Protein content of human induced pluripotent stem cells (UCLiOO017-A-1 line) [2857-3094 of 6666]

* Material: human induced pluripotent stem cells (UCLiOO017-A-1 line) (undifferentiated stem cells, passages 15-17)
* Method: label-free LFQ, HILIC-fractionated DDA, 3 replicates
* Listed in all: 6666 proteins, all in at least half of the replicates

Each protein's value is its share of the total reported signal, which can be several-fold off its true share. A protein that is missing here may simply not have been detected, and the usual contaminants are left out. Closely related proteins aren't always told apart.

2857. CAT (Catalase)  48 ppm
2858. GPN1 (GPN-loop GTPase 1)  48 ppm
2859. TIMM8A (Mitochondrial import inner membrane translocase subunit Tim8 A)  48 ppm
2860. THUMPD1 (THUMP domain-containing protein 1)  48 ppm
2861. RAB18 (Ras-related protein Rab-18)  48 ppm
2862. ISY1 (Pre-mRNA-splicing factor ISY1 homolog)  48 ppm
2863. PPIL2 (RING-type E3 ubiquitin-protein ligase PPIL2)  48 ppm
2864. ELMO2 (Engulfment and cell motility protein 2)  48 ppm
2865. ARMC1 (Armadillo repeat-containing protein 1)  48 ppm
2866. NDUFA8 (NADH dehydrogenase [ubiquinone] 1 alpha subcomplex subunit 8)  48 ppm
2867. PRCC (Proline-rich protein PRCC)  48 ppm
2868. ZNF483 (Zinc finger protein 483)  48 ppm
2869. VAT1L (Synaptic vesicle membrane protein VAT-1 homolog-like)  48 ppm
2870. MIER1 (Mesoderm induction early response protein 1)  48 ppm
2871. POLB (DNA polymerase beta)  47 ppm
2872. UROD (Uroporphyrinogen decarboxylase)  47 ppm
2873. VWA8 (von Willebrand factor A domain-containing protein 8)  47 ppm
2874. OSBPL11 (Oxysterol-binding protein-related protein 11)  47 ppm
2875. ZNF649 (Zinc finger protein 649)  47 ppm
2876. LMAN2L (VIP36-like protein)  47 ppm
2877. RAD54L2 (Helicase ARIP4)  47 ppm
2878. RACGAP1 (Rac GTPase-activating protein 1)  47 ppm
2879. NENF (Neudesin)  47 ppm
2880. BPNT1 (3'(2'),5'-bisphosphate nucleotidase 1)  47 ppm
2881. LCK (Tyrosine-protein kinase Lck)  47 ppm
2882. FAM3C (Protein FAM3C)  47 ppm
2883. MORC2 (ATPase MORC2)  47 ppm
2884. HIKESHI (Protein Hikeshi)  47 ppm
2885. FSD1 (Fibronectin type III and SPRY domain-containing protein 1)  47 ppm
2886. PASK (PAS domain-containing serine/threonine-protein kinase)  47 ppm
2887. PTGR1 (Prostaglandin reductase 1)  47 ppm
2888. CSNK1A1/CSNK1A1L (Casein kinase I isoform alpha)  47 ppm
2889. DMAP1 (DNA methyltransferase 1-associated protein 1)  47 ppm
2890. GEMIN4 (Gem-associated protein 4)  47 ppm
2891. INPPL1 (Phosphatidylinositol 3,4,5-trisphosphate 5-phosphatase 2)  47 ppm
2892. EIF2B1 (Translation initiation factor eIF2B subunit alpha)  47 ppm
2893. WDR24 (GATOR2 complex protein WDR24)  47 ppm
2894. EXOSC8 (Exosome complex component RRP43)  47 ppm
2895. CCDC59 (Thyroid transcription factor 1-associated protein 26)  47 ppm
2896. MRPL32 (Large ribosomal subunit protein bL32m)  47 ppm
2897. WDR6 (tRNA (34-2'-O)-methyltransferase regulator WDR6)  47 ppm
2898. ATN1 (Atrophin-1)  47 ppm
2899. PPP3R1 (Calcineurin subunit B type 1)  47 ppm
2900. HSPA13 (Heat shock 70 kDa protein 13)  47 ppm
2901. ATP6AP1 (V-type proton ATPase subunit S1)  47 ppm
2902. CDC16 (Cell division cycle protein 16 homolog)  47 ppm
2903. TPMT (Thiopurine S-methyltransferase)  47 ppm
2904. CEMIP2 (Cell surface hyaluronidase CEMIP2)  47 ppm
2905. POM121 (Nuclear envelope pore membrane protein POM 121)  47 ppm
2906. MTX2 (Metaxin-2)  47 ppm
2907. FLT1 (Vascular endothelial growth factor receptor 1)  47 ppm
2908. SNAP29 (Synaptosomal-associated protein 29)  47 ppm
2909. ZNF143 (Zinc finger protein 143)  47 ppm
2910. GALK1 (Galactokinase)  47 ppm
2911. VPS13A (Intermembrane lipid transfer protein VPS13A)  46 ppm
2912. AURKA (Aurora kinase A)  46 ppm
2913. TBC1D5 (TBC1 domain family member 5)  46 ppm
2914. MAP2K6 (Dual specificity mitogen-activated protein kinase kinase 6)  46 ppm
2915. STX5 (Syntaxin-5)  46 ppm
2916. FXN (Frataxin, mitochondrial)  46 ppm
2917. POLR3B (DNA-directed RNA polymerase III subunit RPC2)  46 ppm
2918. MED1 (Mediator of RNA polymerase II transcription subunit 1)  46 ppm
2919. EFHD2 (EF-hand domain-containing protein D2)  46 ppm
2920. GGH (Gamma-glutamyl hydrolase)  46 ppm
2921. KMT2A (Histone-lysine N-methyltransferase 2A)  46 ppm
2922. CBX2 (Chromobox protein homolog 2)  46 ppm
2923. NF1 (Neurofibromin)  46 ppm
2924. EXOC1 (Exocyst complex component 1)  46 ppm
2925. RBPJ (Recombining binding protein suppressor of hairless)  46 ppm
2926. DIS3L2 (DIS3-like exonuclease 2)  46 ppm
2927. KATNA1 (Katanin p60 ATPase-containing subunit A1)  46 ppm
2928. OGFR (Opioid growth factor receptor)  46 ppm
2929. SIPA1L1 (Signal-induced proliferation-associated 1-like protein 1)  46 ppm
2930. NDUFA13 (NADH dehydrogenase [ubiquinone] 1 alpha subcomplex subunit 13)  46 ppm
2931. RALBP1 (RalA-binding protein 1)  46 ppm
2932. UBE2H (Ubiquitin-conjugating enzyme E2 H)  46 ppm
2933. ORC4 (Origin recognition complex subunit 4)  46 ppm
2934. GNA11 (Guanine nucleotide-binding protein subunit alpha-11)  46 ppm
2935. RNH1 (Ribonuclease inhibitor)  46 ppm
2936. TATDN1 (Deoxyribonuclease TATDN1)  46 ppm
2937. LTN1 (E3 ubiquitin-protein ligase listerin)  46 ppm
2938. OXA1L (Mitochondrial inner membrane protein OXA1L)  46 ppm
2939. NDUFS4 (NADH dehydrogenase [ubiquinone] iron-sulfur protein 4, mitochondrial)  46 ppm
2940. NHSL3 (NHS-like protein 3)  46 ppm
2941. CHD1L (Chromodomain-helicase-DNA-binding protein 1-like)  46 ppm
2942. MAIP1 (m-AAA protease-interacting protein 1, mitochondrial)  46 ppm
2943. PPP4R2 (Serine/threonine-protein phosphatase 4 regulatory subunit 2)  46 ppm
2944. SPCS2 (Signal peptidase complex subunit 2)  46 ppm
2945. TBC1D17 (TBC1 domain family member 17)  46 ppm
2946. PIPOX (Peroxisomal sarcosine oxidase)  46 ppm
2947. RAB43 (Ras-related protein Rab-43)  45 ppm
2948. UQCRH (Cytochrome b-c1 complex subunit 6, mitochondrial)  45 ppm
2949. ZFC3H1 (Zinc finger C3H1 domain-containing protein)  45 ppm
2950. TNPO2 (Transportin-2)  45 ppm
2951. WDR62 (WD repeat-containing protein 62)  45 ppm
2952. CNOT9 (CCR4-NOT transcription complex subunit 9)  45 ppm
2953. EHBP1 (EH domain-binding protein 1)  45 ppm
2954. NUP58 (Nucleoporin p58/p45)  45 ppm
2955. NUP37 (Nucleoporin Nup37)  45 ppm
2956. GINS2 (DNA replication complex GINS protein PSF2)  45 ppm
2957. SKA3 (Spindle and kinetochore-associated protein 3)  45 ppm
2958. VRK2 (Serine/threonine-protein kinase VRK2)  45 ppm
2959. LACTB (Serine beta-lactamase-like protein LACTB, mitochondrial)  45 ppm
2960. LLGL2 (LLGL scribble cell polarity complex component 2)  45 ppm
2961. ALCAM (CD166 antigen)  45 ppm
2962. DVL2 (Segment polarity protein dishevelled homolog DVL-2)  45 ppm
2963. SPATS2 (Spermatogenesis-associated serine-rich protein 2)  45 ppm
2964. DPH2 (2-(3-amino-3-carboxypropyl)histidine synthase subunit 2)  45 ppm
2965. PRPF39 (Pre-mRNA-processing factor 39)  45 ppm
2966. WRN (Bifunctional 3'-5' exonuclease/ATP-dependent helicase WRN)  45 ppm
2967. INTS7 (Integrator complex subunit 7)  45 ppm
2968. ANKRD28 (Serine/threonine-protein phosphatase 6 regulatory ankyrin repeat subunit A)  45 ppm
2969. ARHGEF18 (Rho guanine nucleotide exchange factor 18)  45 ppm
2970. MSH3 (DNA mismatch repair protein Msh3)  45 ppm
2971. PDXK (Pyridoxal kinase)  45 ppm
2972. TSTD1 (Thiosulfate:glutathione sulfurtransferase)  45 ppm
2973. LRRN1 (Leucine-rich repeat neuronal protein 1)  45 ppm
2974. GLUL (Glutamine synthetase)  45 ppm
2975. APIP (Methylthioribulose-1-phosphate dehydratase)  45 ppm
2976. SUCLG2 (Succinate--CoA ligase [GDP-forming] subunit beta, mitochondrial)  45 ppm
2977. ZNF787 (Zinc finger protein 787)  45 ppm
2978. MAOA (Amine oxidase [flavin-containing] A)  45 ppm
2979. RBM7 (RNA-binding protein 7)  45 ppm
2980. BICD2 (Protein bicaudal D homolog 2)  45 ppm
2981. AASDHPPT (L-aminoadipate-semialdehyde dehydrogenase-phosphopantetheinyl transferase)  45 ppm
2982. MRPL27 (Large ribosomal subunit protein bL27m)  45 ppm
2983. USP32 (Ubiquitin carboxyl-terminal hydrolase 32)  45 ppm
2984. PLS1 (Plastin-1)  45 ppm
2985. PRXL2A (Peroxiredoxin-like 2A)  45 ppm
2986. KIAA1143 (Uncharacterized protein KIAA1143)  45 ppm
2987. HEBP2 (Heme-binding protein 2)  45 ppm
2988. SYF2 (Pre-mRNA-splicing factor SYF2)  45 ppm
2989. AMFR (E3 ubiquitin-protein ligase AMFR)  45 ppm
2990. BCL2L13 (Bcl-2-like protein 13)  44 ppm
2991. TSG101 (Tumor susceptibility gene 101 protein)  44 ppm
2992. PIMREG (Protein PIMREG)  44 ppm
2993. RAVER2 (Ribonucleoprotein PTB-binding 2)  44 ppm
2994. DUS3L (tRNA-dihydrouridine(47) synthase [NAD(P)(+)]-like)  44 ppm
2995. NECTIN2 (Nectin-2)  44 ppm
2996. FMR1 (Fragile X messenger ribonucleoprotein 1)  44 ppm
2997. TEAD3 (Transcriptional enhancer factor TEF-5)  44 ppm
2998. DMXL1 (DmX-like protein 1)  44 ppm
2999. NEDD4L (E3 ubiquitin-protein ligase NEDD4-like)  44 ppm
3000. PEPD (Xaa-Pro dipeptidase)  44 ppm
3001. SLC4A7 (Sodium bicarbonate cotransporter 3)  44 ppm
3002. AK1 (Adenylate kinase isoenzyme 1)  44 ppm
3003. NSD2 (Histone-lysine N-methyltransferase NSD2)  44 ppm
3004. MIA2 (Melanoma inhibitory activity protein 2)  44 ppm
3005. SCPEP1 (Retinoid-inducible serine carboxypeptidase)  44 ppm
3006. SLX9 (Ribosome biogenesis protein SLX9 homolog)  44 ppm
3007. PACS1 (Phosphofurin acidic cluster sorting protein 1)  44 ppm
3008. EXOC6B (Exocyst complex component 6B)  44 ppm
3009. RRAS2 (Ras-related protein R-Ras2)  44 ppm
3010. ATG5 (Autophagy protein 5)  44 ppm
3011. ITM2C (Integral membrane protein 2C)  44 ppm
3012. NUDCD3 (NudC domain-containing protein 3)  44 ppm
3013. CHMP7 (Charged multivesicular body protein 7)  44 ppm
3014. SCARB2 (Lysosome membrane protein 2)  44 ppm
3015. UBE4A (Ubiquitin conjugation factor E4 A)  44 ppm
3016. MAPK8 (Mitogen-activated protein kinase 8)  44 ppm
3017. TBC1D9B (TBC1 domain family member 9B)  44 ppm
3018. TDP2 (Tyrosyl-DNA phosphodiesterase 2)  44 ppm
3019. L1CAM (Neural cell adhesion molecule L1)  44 ppm
3020. DCAF7 (DDB1- and CUL4-associated factor 7)  44 ppm
3021. MAP3K4 (Mitogen-activated protein kinase kinase kinase 4)  44 ppm
3022. TEAD4/TEAD1 (Transcriptional enhancer factor TEF-3)  44 ppm
3023. GOLIM4 (Golgi integral membrane protein 4)  44 ppm
3024. KAT8 (Histone acetyltransferase KAT8)  44 ppm
3025. NFYB (Nuclear transcription factor Y subunit beta)  44 ppm
3026. PPP1R2/PPP1R2B (Protein phosphatase inhibitor 2)  44 ppm
3027. NDUFB4 (NADH dehydrogenase [ubiquinone] 1 beta subcomplex subunit 4)  44 ppm
3028. SP3 (Transcription factor Sp3)  43 ppm
3029. MTPAP (Poly(A) RNA polymerase, mitochondrial)  43 ppm
3030. BUD31 (Protein BUD31 homolog)  43 ppm
3031. PIP4K2B (Phosphatidylinositol 5-phosphate 4-kinase type-2 beta)  43 ppm
3032. PRUNE1 (Exopolyphosphatase PRUNE1)  43 ppm
3033. CMPK1 (UMP-CMP kinase)  43 ppm
3034. CERS2 (Ceramide synthase 2)  43 ppm
3035. CTDP1 (RNA polymerase II subunit A C-terminal domain phosphatase)  43 ppm
3036. TXNDC12 (Thioredoxin domain-containing protein 12)  43 ppm
3037. NUDT15 (Nucleotide triphosphate diphosphatase NUDT15)  43 ppm
3038. SNRPG/SNRPGP15 (Small nuclear ribonucleoprotein G)  43 ppm
3039. TLE1 (Transducin-like enhancer protein 1)  43 ppm
3040. TCF25 (Ribosome quality control complex subunit TCF25)  43 ppm
3041. AK3 (GTP:AMP phosphotransferase AK3, mitochondrial)  43 ppm
3042. ABL1 (Tyrosine-protein kinase ABL1)  43 ppm
3043. RNGTT (mRNA-capping enzyme)  43 ppm
3044. PHLDB1 (Pleckstrin homology-like domain family B member 1)  43 ppm
3045. ADISSP (Adipose-secreted signaling protein)  43 ppm
3046. PCYT2 (Ethanolamine-phosphate cytidylyltransferase)  43 ppm
3047. RAB21 (Ras-related protein Rab-21)  43 ppm
3048. MAP2K4 (Dual specificity mitogen-activated protein kinase kinase 4)  43 ppm
3049. ASAH1 (Acid ceramidase)  43 ppm
3050. CDK9 (Cyclin-dependent kinase 9)  43 ppm
3051. FHOD1 (FH1/FH2 domain-containing protein 1)  43 ppm
3052. ARHGAP5 (Rho GTPase-activating protein 5)  43 ppm
3053. PDZD11 (PDZ domain-containing protein 11)  43 ppm
3054. RBMS1 (RNA-binding motif, single-stranded-interacting protein 1)  43 ppm
3055. STX4 (Syntaxin-4)  43 ppm
3056. BCL9L (B-cell CLL/lymphoma 9-like protein)  42 ppm
3057. MED29 (Mediator of RNA polymerase II transcription subunit 29)  42 ppm
3058. PELO (Protein pelota homolog)  42 ppm
3059. SHTN1 (Shootin-1)  42 ppm
3060. DCLK1 (Serine/threonine-protein kinase DCLK1)  42 ppm
3061. HOMER1 (Homer protein homolog 1)  42 ppm
3062. AKR7A2 (Aflatoxin B1 aldehyde reductase member 2)  42 ppm
3063. MRPL41 (Large ribosomal subunit protein mL41)  42 ppm
3064. SEC24A (Protein transport protein Sec24A)  42 ppm
3065. SRFBP1 (Serum response factor-binding protein 1)  42 ppm
3066. EED (Polycomb protein EED)  42 ppm
3067. THOC6 (THO complex subunit 6)  42 ppm
3068. PPM1A (Protein phosphatase 1A)  42 ppm
3069. EMG1 (Ribosomal RNA small subunit methyltransferase NEP1)  42 ppm
3070. SHANK2 (SH3 and multiple ankyrin repeat domains protein 2)  42 ppm
3071. TMUB1 (Transmembrane and ubiquitin-like domain-containing protein 1)  42 ppm
3072. ACSS3 (Acyl-CoA synthetase short-chain family member 3, mitochondrial)  42 ppm
3073. GOPC (Golgi-associated PDZ and coiled-coil motif-containing protein)  42 ppm
3074. MAGED4 (Melanoma-associated antigen D4)  42 ppm
3075. MID1 (E3 ubiquitin-protein ligase Midline-1)  42 ppm
3076. TERF2IP (Telomeric repeat-binding factor 2-interacting protein 1)  42 ppm
3077. ARL8B (ADP-ribosylation factor-like protein 8B)  42 ppm
3078. PRKAB1 (5'-AMP-activated protein kinase subunit beta-1)  42 ppm
3079. DHX33 (ATP-dependent RNA helicase DHX33)  42 ppm
3080. SH3BGRL3 (SH3 domain-binding glutamic acid-rich-like protein 3)  42 ppm
3081. GLRX5 (Glutaredoxin-related protein 5, mitochondrial)  42 ppm
3082. GULP1 (PTB domain-containing engulfment adapter protein 1)  42 ppm
3083. GDAP1 (Ganglioside-induced differentiation-associated protein 1)  42 ppm
3084. FADD (FAS-associated death domain protein)  42 ppm
3085. BID (BH3-interacting domain death agonist)  41 ppm
3086. NFU1 (NFU1 iron-sulfur cluster scaffold homolog, mitochondrial)  41 ppm
3087. PRPF38A (Pre-mRNA-splicing factor 38A)  41 ppm
3088. KCMF1 (E3 ubiquitin-protein ligase KCMF1)  41 ppm
3089. COIL (Coilin)  41 ppm
3090. NOM1 (Nucleolar MIF4G domain-containing protein 1)  41 ppm
3091. NCSTN (Nicastrin)  41 ppm
3092. SNRPD3 (Small nuclear ribonucleoprotein Sm D3)  41 ppm
3093. NFRKB (Nuclear factor related to kappa-B-binding protein)  41 ppm
3094. OSBPL2 (Oxysterol-binding protein-related protein 2)  41 ppm